## Secreted proteins of Dmxl1/Dmxl2 double-knockout versus control mouse embryonic fibroblasts

Dmxl1 and Dmxl2 are interchangeable large subunits of the mammalian RAVE complex, which helps assemble the V-ATPase that acidifies lysosomes and other organelles. Both genes were disrupted together in mouse embryonic fibroblasts by inducing Cas9 with doxycycline for four days. Control cells carried a guide against a non-coding region. Medium conditioned for 24 hours in serum-free Opti-MEM was collected and its proteins compared.

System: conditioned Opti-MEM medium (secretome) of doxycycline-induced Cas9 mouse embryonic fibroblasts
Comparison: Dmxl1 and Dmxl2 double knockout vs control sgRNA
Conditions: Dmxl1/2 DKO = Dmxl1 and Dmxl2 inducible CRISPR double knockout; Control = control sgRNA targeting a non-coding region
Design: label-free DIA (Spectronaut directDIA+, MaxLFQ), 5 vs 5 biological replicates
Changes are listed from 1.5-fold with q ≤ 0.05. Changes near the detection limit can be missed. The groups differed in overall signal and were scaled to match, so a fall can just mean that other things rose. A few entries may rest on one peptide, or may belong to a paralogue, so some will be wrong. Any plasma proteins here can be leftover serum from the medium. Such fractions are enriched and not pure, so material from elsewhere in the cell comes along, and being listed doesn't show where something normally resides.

Of 1191 proteins compared, 158 were higher and 102 lower in “Dmxl1/2 DKO” than in “Control”.

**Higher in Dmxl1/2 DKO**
Clu (Clusterin) [110x, 5/5 agree]
Serpinf1 (Pigment epithelium-derived factor) [37x, 5/5 agree]
Ctsl (Procathepsin L) [34x, 5/5 agree]
Spp1 (Osteopontin) [25x, 5/5 agree]
Lipa (Lysosomal acid lipase/cholesteryl ester hydrolase) [20x, 5/5 agree]
Gusb (Beta-glucuronidase) [20x, 5/5 agree]
Gns (N-acetylglucosamine-6-sulfatase) [20x, 5/5 agree]
Igfbp4 (Insulin-like growth factor-binding protein 4) [20x, 5/5 agree]
Efemp1 (EGF-containing fibulin-like extracellular matrix protein 1) [18x, 5/5 agree]
Tfrc (Transferrin receptor protein 1) [17x, 5/5 agree]
Fam3c (Protein FAM3C) [16x, 5/5 agree]
Plbd2 (Putative phospholipase B-like 2) [16x, 5/5 agree]
Mmp3 (Stromelysin-1) [15x, 5/5 agree]
Epdr1 (Mammalian ependymin-related protein 1) [14x, 5/5 agree]
Ccl2 (C-C motif chemokine 2) [14x, 5/5 agree]
Scpep1 (Retinoid-inducible serine carboxypeptidase) [13x, 5/5 agree]
P10404 (MLV-related proviral Env polyprotein) [12x, 5/5 agree]
Plat (Tissue-type plasminogen activator) [12x, 5/5 agree]
Mydgf (Myeloid-derived growth factor) [12x, 5/5 agree]
Pam (Peptidyl-glycine alpha-amidating monooxygenase) [12x, 5/5 agree]
Arsb (Arylsulfatase B) [11x, 5/5 agree]
Gxylt2 (Glucoside xylosyltransferase 2) [11x, 5/5 agree]
Glb1 (Beta-galactosidase) [11x, 5/5 agree]
Creg1 (Protein CREG1) [10x, 4/4 agree]
Aplp2 (Amyloid beta precursor like protein 2) [9.8x, 5/5 agree]
Nid1 (Nidogen-1) [9.3x, 5/5 agree]
Oaf (Out at first protein homolog) [8.9x, 5/5 agree]
Npc2 (NPC intracellular cholesterol transporter 2) [8.5x, 5/5 agree]
Ctsb (Cathepsin B) [8.2x, 5/5 agree]
Tpp1 (Tripeptidyl-peptidase 1) [7.9x, 5/5 agree]
Lgmn (Legumain) [7.9x, 5/5 agree]
Naaa (N-acylethanolamine-hydrolyzing acid amidase) [7.8x, 5/5 agree]
Qsox2 (Sulfhydryl oxidase 2) [7.2x, 5/5 agree]
Plaur (Urokinase plasminogen activator surface receptor) [7.1x, 4/4 agree]
Tinagl1 (Tubulointerstitial nephritis antigen-like) [7x, 5/5 agree]
Ctsz (Cathepsin Z) [6.8x, 5/5 agree]
Vcam1 (Vascular cell adhesion protein 1) [6.3x, 5/5 agree]
Gaa (Lysosomal alpha-glucosidase) [6.1x, 5/5 agree]
Ctsa (Lysosomal protective protein) [5.9x, 5/5 agree]
Uxs1 (UDP-glucuronic acid decarboxylase 1) [5.8x, 4/4 agree]
Ppt1 (Palmitoyl-protein thioesterase 1) [5.8x, 5/5 agree]
Rnaset2a/Rnaset2b (Ribonuclease T2-A) [5.7x, 5/5 agree]
Asah1 (Acid ceramidase) [5.6x, 5/5 agree]
Vcan (Versican core protein) [5.6x, 5/5 agree]
Arsk (Arylsulfatase K) [5.5x, 5/5 agree]
Ldlr (Low-density lipoprotein receptor) [5.5x, 5/5 agree]
Cd44 (CD44 antigen) [5.3x, 5/5 agree]
Minpp1 (Multiple inositol polyphosphate phosphatase 1) [5.3x, 5/5 agree]
Tgfbr3 (Transforming growth factor beta receptor type 3) [5.2x, 5/5 agree]
P4ha1 (Prolyl 4-hydroxylase subunit alpha-1) [5.2x, 5/5 agree]
Calu (Calumenin) [4.5x, 5/5 agree]
Man2a1 (Alpha-mannosidase 2) [4.4x, 5/5 agree]
Prkcsh (Glucosidase 2 subunit beta) [4.4x, 5/5 agree]
Hyou1 (Hypoxia up-regulated protein 1) [4.3x, 5/5 agree]
Grn (Progranulin) [4.1x, 5/5 agree]
Slc2a1 (Solute carrier family 2, facilitated glucose transporter member 1) [4.1x, 5/5 agree]
Mgat2 (Alpha-1,6-mannosyl-glycoprotein 2-beta-N-acetylglucosaminyltransferase) [4.1x, 4/4 agree]
Sdf4 (45 kDa calcium-binding protein) [4x, 5/5 agree]
Angptl2 (Angiopoietin-related protein 2) [4x, 5/5 agree]
Ifi30 (Gamma-interferon-inducible lysosomal thiol reductase) [3.9x, 5/5 agree]
Lman2 (Vesicular integral-membrane protein VIP36) [3.9x, 4/4 agree]
Ptprg (Receptor-type tyrosine-protein phosphatase gamma) [3.9x, 5/5 agree]
P4ha2 (Prolyl 4-hydroxylase subunit alpha-2) [3.8x, 4/4 agree]
Clstn1 (Calsyntenin-1) [3.7x, 5/5 agree]
Slc3a2 (Amino acid transporter heavy chain SLC3A2) [3.7x, 5/5 agree]
Igsf8 (Immunoglobulin superfamily member 8) [3.6x, 5/5 agree]
Lamp2 (Lysosome-associated membrane glycoprotein 2) [3.5x, 5/5 agree]
Akr1b8 (Aldose reductase-related protein 2) [3.5x, 4/4 agree]
Sdc4 (Syndecan-4) [3.4x, 5/5 agree]
H3-5/H3c1/H3c2/… (Histone H3.3C) [3.4x, 5/5 agree]
Sema4b (Semaphorin-4B) [3.4x, 5/5 agree]
Smpd1 (Sphingomyelin phosphodiesterase) [3.4x, 5/5 agree]
Naga (Alpha-N-acetylgalactosaminidase) [3.4x, 5/5 agree]
Col2a1 (Collagen alpha-1(II) chain) [3.3x, 5/5 agree]
Gxylt1 (Glucoside xylosyltransferase 1) [3.3x, 5/5 agree]
Extl2 (Exostosin-like 2) [3.3x, 5/5 agree]
Cd93 (Complement component C1q receptor) [3.3x, 3/3 agree]
Hexa (Beta-hexosaminidase subunit alpha) [3.2x, 5/5 agree]
Aebp1 (Adipocyte enhancer-binding protein 1) [3.2x, 5/5 agree]
Nrp2 (Neuropilin-2) [3.2x, 5/5 agree]
Gpc1 (Glypican-1) [3.2x, 5/5 agree]
Psap (Prosaposin) [3.1x, 5/5 agree]
Hspa13 (Heat shock 70 kDa protein 13) [3.1x, 5/5 agree]
Cask (Peripheral plasma membrane protein CASK) [3x, 4/4 agree]
H4c1 (Histone H4) [3x, 5/5 agree]
Pdia3 (Protein disulfide-isomerase A3) [3x, 5/5 agree]
Fuca1 (Tissue alpha-L-fucosidase) [2.9x, 5/5 agree]
Nptn (Neuroplastin) [2.9x, 2/2 agree]
Ganab (Neutral alpha-glucosidase AB) [2.9x, 5/5 agree]
Erp29 (Endoplasmic reticulum resident protein 29) [2.9x, 5/5 agree]
Bzw2 (eIF5-mimic protein 1) [2.9x, 5/5 agree]
Col18a1 (Collagen alpha-1(XVIII) chain) [2.8x, 5/5 agree]
Flrt2 (Leucine-rich repeat transmembrane protein FLRT2) [2.7x, 5/5 agree]
Glce (D-glucuronyl C5-epimerase) [2.7x, 3/3 agree]
Timp1 (Metalloproteinase inhibitor 1) [2.6x, 5/5 agree]
Tuba4a (Tubulin alpha-4A chain) [2.6x, 5/5 agree]
ENSEMBL:ENSBTAP00000024146 (taurus) similar to alpha-2-macroglobulin isoform 1) [2.6x, 5/5 agree]
Ctsd (Cathepsin D) [2.5x, 5/5 agree]
S100a4 (Protein S100-A4) [2.4x, 5/5 agree]
ENSEMBL:ENSBTAP00000037665 (taurus) similar to Pregnancy zone protein, partial) [2.4x, 5/5 agree]
Atp6ap2 (Renin receptor) [2.4x, 5/5 agree]
Sdcbp (Syntenin-1) [2.3x, 5/5 agree]
Mif (Macrophage migration inhibitory factor) [2.3x, 5/5 agree]
Mtap (S-methyl-5'-thioadenosine phosphorylase) [2.2x, 5/5 agree]
F10 (Coagulation factor X) [2.2x, 5/5 agree]
Parp10 (Protein mono-ADP-ribosyltransferase PARP10) [2.1x, 4/4 agree]
Hspa5 (Endoplasmic reticulum chaperone BiP) [2.1x, 5/5 agree]
Acp1 (Low molecular weight phosphotyrosine protein phosphatase) [2.1x, 5/5 agree]
Aprt (Adenine phosphoribosyltransferase) [2.1x, 5/5 agree]
Aoc3/Aoc2 (Amine oxidase [copper-containing] 3) [2.1x, 5/5 agree]
Tmem132a (Transmembrane protein 132A) [2x, 5/5 agree]
P4hb (Protein disulfide-isomerase) [2x, 5/5 agree]
Akr1b1 (Aldo-keto reductase family 1 member B1) [1.9x, 5/5 agree]
Park7 (Parkinson disease protein 7 homolog) [1.8x, 5/5 agree]
Nampt (Nicotinamide phosphoribosyltransferase) [1.8x, 5/5 agree]
Gpi (Glucose-6-phosphate isomerase) [1.8x, 5/5 agree]
ENSEMBL:ENSBTAP00000007350 (taurus) similar to Complement C4-A precursor) [1.8x, 5/5 agree]
Ptgfrn (Prostaglandin F2 receptor negative regulator) [1.8x, 5/5 agree]
Ppa1 (Inorganic pyrophosphatase) [1.8x, 5/5 agree]
ENSEMBL:ENSBTAP00000032840 (taurus) similar to apolipoprotein B, partial) [1.8x, 5/5 agree]
Itpa (Inosine triphosphate pyrophosphatase) [1.7x, 3/3 agree]
Myh10 (Myosin-10) [1.7x, 5/5 agree]
Ugdh (UDP-glucose 6-dehydrogenase) [1.7x, 5/5 agree]
Hsp90b1 (Endoplasmin) [1.7x, 5/5 agree]
Tgfb1 (Transforming growth factor beta-1 proprotein) [1.6x, 5/5 agree]
Eno3 (Beta-enolase) [1.6x, 5/5 agree]
Eno1 (Alpha-enolase) [1.6x, 5/5 agree]
Atic (Bifunctional purine biosynthesis protein ATIC) [1.6x, 5/5 agree]
Gsto1 (Glutathione S-transferase omega-1) [1.6x, 5/5 agree]
Qdpr (Dihydropteridine reductase) [1.6x, 5/5 agree]
Prdx6 (Peroxiredoxin-6) [1.6x, 5/5 agree]
Adss2 (Adenylosuccinate synthetase isozyme 2) [1.5x, 5/5 agree]
Pgk1 (Phosphoglycerate kinase 1) [1.5x, 5/5 agree]

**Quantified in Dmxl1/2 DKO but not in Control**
Pla2g7 (Platelet-activating factor acetylhydrolase) [5/5 replicates]
Pcsk9 (Proprotein convertase subtilisin/kexin type 9) [5/5 replicates]
Dpt (Dermatopontin) [5/5 replicates]
Thy1 (Thy-1 membrane glycoprotein) [5/5 replicates]
Aga (N(4)-(beta-N-acetylglucosaminyl)-L-asparaginase) [5/5 replicates]
Emilin2 (EMILIN-2) [5/5 replicates]
Pla2g15 (Lysosomal phospholipase A and acyltransferase) [4/5 replicates]
Crabp1 (Cellular retinoic acid-binding protein 1) [5/5 replicates]
Manba (Beta-mannosidase) [5/5 replicates]
Pcyox1 (Prenylcysteine oxidase 1) [4/5 replicates]
Ptn (Pleiotrophin) [5/5 replicates]
Ctsc (Dipeptidyl peptidase 1) [4/5 replicates]
Cthrc1 (Collagen triple helix repeat-containing protein 1) [4/5 replicates]
Pcdh7 (Protocadherin 7) [4/5 replicates]
Bsg (Basigin) [4/5 replicates]
Stc1 (Stanniocalcin-1) [4/5 replicates]
Prl2c3 (Prolactin-2C3) [4/5 replicates]
Ctsh (Pro-cathepsin H) [4/5 replicates]
Slc39a10 (Zinc transporter ZIP10) [5/5 replicates]
Dcn (Decorin) [4/5 replicates]
Galnt7 (N-acetylgalactosaminyltransferase 7) [4/5 replicates]
Fgfr1 (Fibroblast growth factor receptor 1) [4/5 replicates]
Top2a (DNA topoisomerase 2-alpha) [4/5 replicates]
B4galt6 (Beta-1,4-galactosyltransferase 6) [4/5 replicates]
Col15a1 (Collagen alpha-1(XV) chain) [4/5 replicates]

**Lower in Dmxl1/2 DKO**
Col5a2 (Collagen alpha-2(V) chain) [28x, 2/2 agree]
Bgn (Biglycan) [17x, 5/5 agree]
Col1a2 (Collagen alpha-2(I) chain) [14x, 5/5 agree]
Ogn (Mimecan) [12x, 5/5 agree]
Col12a1 (Collagen alpha-1(XII) chain) [11x, 4/4 agree]
Serpine1 (Plasminogen activator inhibitor 1) [9x, 5/5 agree]
Tpm1 (Tropomyosin alpha-1 chain) [8.3x, 4/4 agree]
Lox (Protein-lysine 6-oxidase) [7.3x, 2/2 agree]
Htra1 (Serine protease HTRA1) [6.9x, 5/5 agree]
Il1rl1 (Interleukin-1 receptor-like 1) [4.4x, 4/4 agree]
Pdcl3 (Phosducin-like protein 3) [3.9x, 2/2 agree]
Csrp1 (Cysteine and glycine-rich protein 1) [3.9x, 4/4 agree]
Mvp (Major vault protein) [3.9x, 2/2 agree]
Lama5 (Laminin subunit alpha-5) [3.7x, 5/5 agree]
Pdlim5 (PDZ and LIM domain protein 5) [3.6x, 3/3 agree]
Ptms (Parathymosin) [3.4x, 4/4 agree]
Igfbp7 (Insulin-like growth factor-binding protein 7) [3.4x, 5/5 agree]
Pros1 (Vitamin K-dependent protein S) [3.3x, 5/5 agree]
Cald1 (Caldesmon 1) [3.2x, 4/4 agree]
Dctn2 (Dynactin subunit 2) [3x, 2/2 agree]
Sh3bgrl (Adapter Sh3bgrl) [3x, 4/4 agree]
Copb2 (Coatomer subunit beta') [2.9x, 5/5 agree]
Flnc (Filamin-C) [2.9x, 5/5 agree]
Sod1 (Superoxide dismutase [Cu-Zn]) [2.8x, 3/3 agree]
Wdr1 (WD repeat-containing protein 1) [2.7x, 5/5 agree]
Rdx (Radixin) [2.6x, 5/5 agree]
Ppp2r5d (Serine/threonine-protein phosphatase 2A 56 kDa regulatory subunit) [2.5x, 3/3 agree]
Dync1h1 (Cytoplasmic dynein 1 heavy chain 1) [2.5x, 5/5 agree]
Cstb (Cystatin-B) [2.5x, 3/3 agree]
Copb1 (Coatomer subunit beta) [2.4x, 5/5 agree]
Msn (Moesin) [2.4x, 5/5 agree]
Fscn1 (Fascin) [2.3x, 5/5 agree]
Mapre1 (Microtubule-associated protein RP/EB family member 1) [2.3x, 3/3 agree]
Septin11 (Septin-11) [2.3x, 5/5 agree]
Nit2 (Omega-amidase NIT2) [2.3x, 2/2 agree]
Pnp (Purine nucleoside phosphorylase) [2.2x, 5/5 agree]
Psmc2 (26S proteasome regulatory subunit 7) [2.2x, 5/5 agree]
Coro1c (Coronin-1C) [2.2x, 5/5 agree]
Blvra (Biliverdin reductase A) [2.2x, 5/5 agree]
Sec23b (Protein transport protein Sec23B) [2.2x, 3/3 agree]
Septin7 (Septin-7) [2.2x, 5/5 agree]
Sptan1 (Spectrin alpha chain, non-erythrocytic 1) [2.2x, 5/5 agree]
Copa (Coatomer subunit alpha) [2.2x, 5/5 agree]
Me1 (NADP-dependent malic enzyme) [2.1x, 4/4 agree]
Sptbn1 (Spectrin beta chain, non-erythrocytic 1) [2.1x, 5/5 agree]
Uso1 (General vesicular transport factor p115) [2.1x, 3/3 agree]
Gsn (Gelsolin) [2.1x, 5/5 agree]
Sec23a (Protein transport protein Sec23A) [2.1x, 3/3 agree]
Ppp1cb (Serine/threonine-protein phosphatase PP1-beta catalytic subunit) [2x, 3/3 agree]
Vcl (Vinculin) [2x, 5/5 agree]
Psmd12 (26S proteasome non-ATPase regulatory subunit 12) [2x, 5/5 agree]
Arcn1 (Coatomer subunit delta) [2x, 5/5 agree]
Ywhab (14-3-3 protein beta/alpha) [2x, 5/5 agree]
Tfg (TFG protein) [2x, 2/2 agree]
Psph (Phosphoserine phosphatase) [2x, 5/5 agree]
Ap2m1 (AP-2 complex subunit mu) [2x, 4/4 agree]
Ide (Insulin-degrading enzyme) [2x, 5/5 agree]
Actn1 (Alpha-actinin-1) [2x, 5/5 agree]
Ptpn11 (Tyrosine-protein phosphatase non-receptor type 11) [2x, 2/2 agree]
Pgm3 (Phosphoacetylglucosamine mutase) [2x, 4/4 agree]
Flna (Filamin-A) [2x, 5/5 agree]
Vbp1 (Prefoldin subunit 3) [2x, 3/3 agree]
Fdps (Farnesyl pyrophosphate synthase) [2x, 5/5 agree]
Blmh (Bleomycin hydrolase) [1.9x, 5/5 agree]
Tpm4 (Tropomyosin alpha-4 chain) [1.9x, 5/5 agree]
Arpc5 (Actin-related protein 2/3 complex subunit 5) [1.9x, 3/3 agree]
Ugp2 (UTP--glucose-1-phosphate uridylyltransferase) [1.9x, 4/4 agree]
Mapk1 (Mitogen-activated protein kinase 1) [1.9x, 5/5 agree]
Capn2 (Calpain-2 catalytic subunit) [1.9x, 4/4 agree]
Usp14 (Ubiquitin carboxyl-terminal hydrolase 14) [1.9x, 5/5 agree]
Cars1 (Cysteine--tRNA ligase, cytoplasmic) [1.9x, 4/4 agree]
Flnb (Filamin-B) [1.9x, 5/5 agree]
Idi1 (Isopentenyl-diphosphate Delta-isomerase 1) [1.8x, 5/5 agree]
Nln (Neurolysin, mitochondrial) [1.8x, 4/4 agree]
Usp5 (Ubiquitin carboxyl-terminal hydrolase 5) [1.8x, 5/5 agree]
Vcp (Transitional endoplasmic reticulum ATPase) [1.8x, 5/5 agree]
Rab1a (Ras-related protein Rab-1A) [1.8x, 5/5 agree]
Atxn10 (Ataxin-10) [1.8x, 5/5 agree]
Twf1 (Twinfilin-1) [1.8x, 3/3 agree]
Acot7 (Cytosolic acyl coenzyme A thioester hydrolase) [1.8x, 4/5 agree]
Vps26a (Vacuolar protein sorting-associated protein 26A) [1.7x, 5/5 agree]
Vat1 (Synaptic vesicle membrane protein VAT-1 homolog) [1.7x, 4/4 agree]
Psmb6 (Proteasome subunit beta type-6) [1.7x, 5/5 agree]
Rplp0 (Large ribosomal subunit protein uL10) [1.7x, 5/5 agree]
Acly (ATP-citrate synthase) [1.7x, 5/5 agree]
Rpl10a (Large ribosomal subunit protein uL1) [1.7x, 5/5 agree]
Arpc2 (Actin-related protein 2/3 complex subunit 2) [1.7x, 5/5 agree]
Ube2l3 (Ubiquitin-conjugating enzyme E2 L3) [1.7x, 5/5 agree]
Arhgdia (Rho GDP-dissociation inhibitor 1) [1.7x, 5/5 agree]
Psma5 (Proteasome subunit alpha type-5) [1.7x, 5/5 agree]
Septin2 (Septin-2) [1.6x, 5/5 agree]
Actr3 (Actin-related protein 3) [1.6x, 5/5 agree]
Tln1 (Talin-1) [1.6x, 5/5 agree]
Copg1 (Coatomer subunit gamma-1) [1.6x, 5/5 agree]
Vps35 (Vacuolar protein sorting-associated protein 35) [1.6x, 5/5 agree]
Psma1 (Proteasome subunit alpha type-1) [1.6x, 5/5 agree]
Niban2 (Protein Niban 2) [1.6x, 5/5 agree]
Actn4 (Alpha-actinin-4) [1.6x, 5/5 agree]
Gps1 (COP9 signalosome complex subunit 1) [1.6x, 5/5 agree]
Fh (Fumarate hydratase, mitochondrial) [1.5x, 5/5 agree]
Dpysl3 (Dihydropyrimidinase-related protein 3) [1.5x, 5/5 agree]
Arpc3 (Actin-related protein 2/3 complex subunit 3) [1.5x, 5/5 agree]

Many soluble lysosomal proteins are higher in knockout medium: procathepsin L, beta-glucuronidase, N-acetylglucosamine-6-sulfatase, lysosomal acid lipase, arylsulfatase B, beta-galactosidase, cathepsin B and NPC2, with pro-cathepsin H, beta-mannosidase and aspartylglucosaminidase detected only in knockout medium. This is consistent with secretion of lysosomal contents when acidification fails. Clusterin, PEDF and osteopontin also rise strongly, while collagens V, I and XII, biglycan, mimecan and lysyl oxidase fall; because equal protein amounts were analysed, a large gain in some secreted proteins can depress the apparent level of others.